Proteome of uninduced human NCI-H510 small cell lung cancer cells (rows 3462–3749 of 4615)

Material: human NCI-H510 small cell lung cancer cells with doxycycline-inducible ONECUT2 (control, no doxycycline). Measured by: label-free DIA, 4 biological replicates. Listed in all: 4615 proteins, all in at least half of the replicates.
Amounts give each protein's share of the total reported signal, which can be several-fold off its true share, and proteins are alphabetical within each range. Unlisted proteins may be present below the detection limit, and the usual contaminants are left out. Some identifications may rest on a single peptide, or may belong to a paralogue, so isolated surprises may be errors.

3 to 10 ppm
Gene name	Name
ACTR5	Actin-related protein 5
AFF4	AF4/FMR2 family member 4
AFG2A	ATPase family gene 2 protein homolog A
AGA	N(4)-(beta-N-acetylglucosaminyl)-L-asparaginase
AGL	Glycogen debranching enzyme
AIRIM	AFG2-interacting ribosome maturation factor
AKR1C3	Aldo-keto reductase family 1 member C3
ALG12	Dol-P-Man:Man(7)GlcNAc(2)-PP-Dol alpha-1,6-mannosyltransferase
ANKFY1	Rabankyrin-5
AP1S2	AP-1 complex subunit sigma-2
ARHGAP35	Rho GTPase-activating protein 35
ARHGEF16	Rho guanine nucleotide exchange factor 16
ARMC8	Armadillo repeat-containing protein 8
ARRB1	Beta-arrestin-1
ARVCF	Splicing regulator ARVCF
ATRX	Transcriptional regulator ATRX
BAG5	BAG family molecular chaperone regulator 5
BARD1	BRCA1-associated RING domain protein 1
BARGIN/SH3BP1	Bargin
BCL2L1	Bcl-2-like protein 1
BCOR	BCL-6 corepressor
BUD13	BUD13 homolog
CALB1/CALB2	Calbindin
CARD19	Caspase recruitment domain-containing protein 19
CASP6	Caspase-6
CAST	Calpastatin
CCAR2	Cell cycle and apoptosis regulator protein 2
CCDC47	PAT complex subunit CCDC47
CDC7	Cell division cycle 7-related protein kinase
CHPF	Chondroitin sulfate synthase 2
CHTF18	Chromosome transmission fidelity protein 18 homolog
CISD3	CDGSH iron-sulfur domain-containing protein 3, mitochondrial
CLINT1	Clathrin interactor 1
CLK2	Dual specificity protein kinase CLK2
CLN3	Battenin
CMC4	Cx9C motif-containing protein 4
CNN3	Calponin-3
COMMD10	COMM domain-containing protein 10
COMTD1	Catechol O-methyltransferase domain-containing protein 1
COX15	Heme A synthase COX15
CRLF3	Cytokine receptor-like factor 3
CRYM	Ketimine reductase mu-crystallin
CRYZL1	Quinone oxidoreductase-like protein 1
CSNK1E	Casein kinase I isoform epsilon
CTHRC1	Collagen triple helix repeat-containing protein 1
CTSA	Lysosomal protective protein
CYP20A1	Cytochrome P450 20A1
CYTH3/CYTH1/CYTH2	Cytohesin-3
DCAKD	Dephospho-CoA kinase domain-containing protein
DCTN6	Dynactin subunit 6
DDX24	ATP-dependent RNA helicase DDX24
DDX3X	ATP-dependent RNA helicase DDX3X
DDX47	Probable ATP-dependent RNA helicase DDX47
DHRS13	Dehydrogenase/reductase SDR family member 13
DHX36	ATP-dependent DNA/RNA helicase DHX36
DHX57	Putative ATP-dependent RNA helicase DHX57
DNAJC2	DnaJ homolog subfamily C member 2
DPP4	Dipeptidyl peptidase 4
DTNA	Dystrobrevin alpha
EHHADH	Peroxisomal bifunctional enzyme
EIF2AK2	Interferon-induced, double-stranded RNA-activated protein kinase
EIF4EBP2	Eukaryotic translation initiation factor 4E-binding protein 2
ELAVL3	ELAV-like protein 3
ELOC	Elongin-C
ELOF1	Transcription elongation factor 1 homolog
EML4	Echinoderm microtubule-associated protein-like 4
EXOC6	Exocyst complex component 6
FAM117B	Protein FAM117B
FBLIM1	Filamin-binding LIM protein 1
FBLL1	RNA 2'-O-methyltransferase FBLL1
FDX2	Ferredoxin-2, mitochondrial
FTCD	Formimidoyltransferase-cyclodeaminase
FYCO1	FYVE and coiled-coil domain-containing protein 1
FYTTD1	UAP56-interacting factor
GGT7	Glutathione hydrolase 7
GHDC	GH3 domain-containing protein
GNA13	Guanine nucleotide-binding protein subunit alpha-13
GOLGA3	Golgin subfamily A member 3
GOLGA5	Golgin subfamily A member 5
GOLT1B	Vesicle transport protein GOT1B
GSTM4	Glutathione S-transferase Mu 4
GTF2A1	Transcription initiation factor IIA subunit 1
GTF2E2	Transcription initiation factor IIE subunit beta
GTPBP3	5-taurinomethyluridine-[tRNA] synthase subunit GTPB3, mitochondrial
HBS1L	HBS1-like protein
HEATR3	HEAT repeat-containing protein 3
HEBP2	Heme-binding protein 2
HELLS	Lymphoid-specific helicase
HMOX2	Heme oxygenase 2
HSF1	Heat shock factor protein 1
ICA1	Islet cell autoantigen 1
ILK	Scaffold protein ILK
ING4	Inhibitor of growth protein 4
INTS6	Integrator complex subunit 6
ISCA1	Iron-sulfur cluster assembly 1 homolog, mitochondrial
ITPR1	Inositol 1,4,5-trisphosphate-gated calcium channel ITPR1
IVD	Isovaleryl-CoA dehydrogenase, mitochondrial
JAGN1	Protein jagunal homolog 1
KAT2A	Histone acetyltransferase KAT2A
KDM4B	Lysine-specific demethylase 4B
KIF23	Kinesin-like protein KIF23
KLHL7	Kelch-like protein 7
KLK12	Kallikrein-12
KRAS	GTPase KRas
LCLAT1	Lysocardiolipin acyltransferase 1
LDAF1	Lipid droplet assembly factor 1
LEF1	Lymphoid enhancer-binding factor 1
LMO4	LIM domain transcription factor LMO4
LPIN1	Phosphatidate phosphatase LPIN1
LPP	Lipoma-preferred partner
LRSAM1	E3 ubiquitin-protein ligase LRSAM1
LSM5	U6 snRNA-associated Sm-like protein LSm5
MAEA	E3 ubiquitin-protein transferase MAEA
MAFG/MAFK	Transcription factor MafG
MALSU1	Mitochondrial assembly of ribosomal large subunit protein 1
MBD1	Methyl-CpG-binding domain protein 1
MBIP	MAP3K12-binding inhibitory protein 1
MED19	Mediator of RNA polymerase II transcription subunit 19
MELTF	Melanotransferrin
MIEN1	Migration and invasion enhancer 1
MKI67	Proliferation marker protein Ki-67
MKRN2	E3 ubiquitin-protein ligase makorin-2
MMGT1	ER membrane protein complex subunit 5
MNAT1	CDK-activating kinase assembly factor MAT1
MORC3	MORC family CW-type zinc finger protein 3
MRPL22	Large ribosomal subunit protein uL22m
MRPL35	Large ribosomal subunit protein bL35m
MRPS10	Small ribosomal subunit protein uS10m
MRPS21	Small ribosomal subunit protein bS21m
MRPS33	Small ribosomal subunit protein mS33
MSI1	RNA-binding protein Musashi homolog 1
MT-ND1	NADH-ubiquinone oxidoreductase chain 1
MT1X	Metallothionein-1X
MTA1	Metastasis-associated protein MTA1
MYO1C	Unconventional myosin-Ic
MZT1	Mitotic-spindle organizing protein 1
NAA30	N-alpha-acetyltransferase 30
NAA40	N-alpha-acetyltransferase 40
NCAPG2	Condensin-2 complex subunit G2
NCEH1	Neutral cholesterol ester hydrolase 1
NDUFAF3	NADH dehydrogenase [ubiquinone] 1 alpha subcomplex assembly factor 3
NDUFAF8	NADH dehydrogenase [ubiquinone] 1 alpha subcomplex assembly factor 8
NDUFB8	NADH dehydrogenase [ubiquinone] 1 beta subcomplex subunit 8, mitochondrial
NFATC2IP	NFATC2-interacting protein
NIF3L1	NIF3-like protein 1
NME3	Nucleoside diphosphate kinase 3
NMT1	Glycylpeptide N-tetradecanoyltransferase 1
NRBP1	Nuclear receptor-binding protein
NSL1	Kinetochore-associated protein NSL1 homolog
NT5DC1	5'-nucleotidase domain-containing protein 1
NTMT1	N-terminal Xaa-Pro-Lys N-methyltransferase 1
NUBPL	Iron-sulfur cluster transfer protein NUBPL
NUCKS1	Nuclear ubiquitous casein and cyclin-dependent kinase substrate 1
NUDT16	U8 snoRNA-decapping enzyme
NUF2	Kinetochore protein Nuf2
NUMB	Protein numb homolog
P3H4	Endoplasmic reticulum protein SC65
PAAF1	Proteasomal ATPase-associated factor 1
PAN2	PAN2-PAN3 deadenylation complex catalytic subunit PAN2
PANK2	Pantothenate kinase 2, mitochondrial
PCCA	Propionyl-CoA carboxylase alpha chain, mitochondrial
PCSK1	Neuroendocrine convertase 1
PDHB	Pyruvate dehydrogenase E1 component subunit beta, mitochondrial
PDP2	[Pyruvate dehydrogenase [acetyl-transferring]]-phosphatase 2, mitochondrial
PDXK	Pyridoxal kinase
PDZD11	PDZ domain-containing protein 11
PEA15	Astrocytic phosphoprotein PEA-15
PIGG	GPI ethanolamine phosphate transferase 2, catalytic subunit
PIGW	Glucosaminyl-phosphatidylinositol-acyltransferase PIGW
PIN4	Peptidyl-prolyl cis-trans isomerase NIMA-interacting 4
PITRM1	Presequence protease, mitochondrial
PLEKHF2	Pleckstrin homology domain-containing family F member 2
PNPLA6	Patatin-like phospholipase domain-containing protein 6
POGLUT2	Protein O-glucosyltransferase 2
POLR2D	DNA-directed RNA polymerase II subunit RPB4
POLR2M	DNA-directed RNA polymerase II subunit GRINL1A, isoforms 4/5
POLR3D	DNA-directed RNA polymerase III subunit RPC4
POM121C/POM121	Nuclear envelope pore membrane protein POM 121C
POP7	Ribonuclease P protein subunit p20
PPA2	Inorganic pyrophosphatase 2, mitochondrial
PPFIA1	Liprin-alpha-1
PRKAR2B	cAMP-dependent protein kinase type II-beta regulatory subunit
PRRC2A	Protein PRRC2A
PSMG4	Proteasome assembly chaperone 4
PSPC1	Paraspeckle component 1
PTCD2	Pentatricopeptide repeat-containing protein 2, mitochondrial
PTP4A1	Protein tyrosine phosphatase type IVA 1
PTPN11	Tyrosine-protein phosphatase non-receptor type 11
PYM1	Partner of Y14 and mago
Q56UQ5	TPT1-like protein
QRSL1	Glutamyl-tRNA(Gln) amidotransferase subunit A, mitochondrial
RAB3A	Ras-related protein Rab-3A
RABAC1	Prenylated Rab acceptor protein 1
RALGAPA1	Ral GTPase-activating protein subunit alpha-1
RALGAPB	Ral GTPase-activating protein subunit beta
RANBP9	Ran-binding protein 9
RBM38	RNA-binding protein 38
RBP1	Retinol-binding protein 1
RNF214	RING finger protein 214
RP9	Retinitis pigmentosa 9 protein
RPEL1	Ribulose-phosphate 3-epimerase-like protein 1
RPF1	Ribosome production factor 1
RPS6KB2	Ribosomal protein S6 kinase beta-2
RTF2	Replication termination factor 2
RTKN	Rhotekin
RUNDC3A	RUN domain-containing protein 3A
SAC3D1	SAC3 domain-containing protein 1
SAMD4B	Protein Smaug homolog 2
SAPCD2	Suppressor APC domain-containing protein 2
SCO2	Protein SCO2 homolog, mitochondrial
SCRIB	Protein scribble homolog
SDAD1	Protein SDA1 homolog
SEC23IP	SEC23-interacting protein
SEC61A1	Protein transport protein Sec61 subunit alpha isoform 1
SEPTIN6	Septin-6
SFT2D2	Vesicle transport protein SFT2B
SGSH	N-sulphoglucosamine sulphohydrolase
SH3BGRL2	SH3 domain-binding glutamic acid-rich-like protein 2
SIPA1L3	Signal-induced proliferation-associated 1-like protein 3
SIRT1	NAD-dependent protein deacetylase sirtuin-1
SIX4	Homeobox protein SIX4
SKP2	S-phase kinase-associated protein 2
SLBP	Histone RNA hairpin-binding protein
SLC12A7	Solute carrier family 12 member 7
SLC15A4	Solute carrier family 15 member 4
SLC25A13	Electrogenic aspartate/glutamate antiporter SLC25A13, mitochondrial
SLC30A9	Proton-coupled zinc antiporter SLC30A9, mitochondrial
SLC35A3	UDP-N-acetylglucosamine transporter
SLC35F6	Solute carrier family 35 member F6
SMC6	Structural maintenance of chromosomes protein 6
SMCHD1	Structural maintenance of chromosomes flexible hinge domain-containing protein 1
SNAP23	Synaptosomal-associated protein 23
SNX30	Sorting nexin-30
SORT1	Sortilin
SP1	Transcription factor Sp1
SPC25	Kinetochore protein Spc25
SPTAN1	Spectrin alpha chain, non-erythrocytic 1
SRSF7	Serine/arginine-rich splicing factor 7
SRXN1	Sulfiredoxin-1
SS18L1	Calcium-responsive transactivator
SSNA1	Microtubule nucleation factor SSNA1
STEEP1	STING ER exit protein
STIM1	Stromal interaction molecule 1
STOML2	Stomatin-like protein 2, mitochondrial
SUV39H2	Histone-lysine N-methyltransferase SUV39H2
SYK	Tyrosine-protein kinase SYK
SYT11	Synaptotagmin-11
TARS3	Threonine--tRNA ligase 2, cytoplasmic
TCEAL4	Transcription elongation factor A protein-like 4
TFG	Protein TFG
TM9SF1	Transmembrane 9 superfamily member 1
TMEM126B	Complex I assembly factor TMEM126B, mitochondrial
TMEM214	Transmembrane protein 214
TOMM5	Mitochondrial import receptor subunit TOM5 homolog
TUBB8	Tubulin beta-8 chain
TUBG1	Tubulin gamma-1 chain
TUBGCP2	Gamma-tubulin complex component 2
TXNDC16	Thioredoxin domain-containing protein 16
TYMS	Thymidylate synthase
UBA3	NEDD8-activating enzyme E1 catalytic subunit
UBA5	Ubiquitin-like modifier-activating enzyme 5
UBAP2L	Ubiquitin-associated protein 2-like
UBE2D1/UBE2D4	Ubiquitin-conjugating enzyme E2 D1
UBE2G1	Ubiquitin-conjugating enzyme E2 G1
UNC45A	Protein unc-45 homolog A
UQCRB	Cytochrome b-c1 complex subunit 7
USE1	Vesicle transport protein USE1
USP24	Ubiquitin carboxyl-terminal hydrolase 24
VAMP2	Vesicle-associated membrane protein 2
VDAC3	Non-selective voltage-gated ion channel VDAC3
VIM	Vimentin
VPS45	Vacuolar protein sorting-associated protein 45
VTI1B	Vesicle transport through interaction with t-SNAREs homolog 1B
WASHC5	WASH complex subunit 5
WDR48	WD repeat-containing protein 48
WDR6	tRNA (34-2'-O)-methyltransferase regulator WDR6
WDR73	Integrator complex assembly factor WDR73
WRAP73	WD repeat-containing protein WRAP73
YIPF5	Protein YIPF5
YLPM1	YLP motif-containing protein 1
YPEL5	Protein yippee-like 5
YTHDF1	YTH domain-containing family protein 1
ZBTB9	Zinc finger and BTB domain-containing protein 9
ZC3H8	Zinc finger CCCH domain-containing protein 8
ZDHHC13	Palmitoyltransferase ZDHHC13
ZNF346	Zinc finger protein 346
ZNHIT2	Zinc finger HIT domain-containing protein 2
ZWILCH	Protein zwilch homolog